## Gallus gallus MRPL51 – Large ribosomal subunit protein mL51

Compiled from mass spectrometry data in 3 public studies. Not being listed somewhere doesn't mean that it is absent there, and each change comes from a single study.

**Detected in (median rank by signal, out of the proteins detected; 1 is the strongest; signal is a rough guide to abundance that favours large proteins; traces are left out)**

  DT40 cells [no. 2200 of 4100 (1 study)]
  liver [no. 2600 of 5300 (1 study)]

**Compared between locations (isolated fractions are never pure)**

  migrasomes (trypsin) vs cell body — Gallus gallus embryo cells — 1.9× higher (n=2)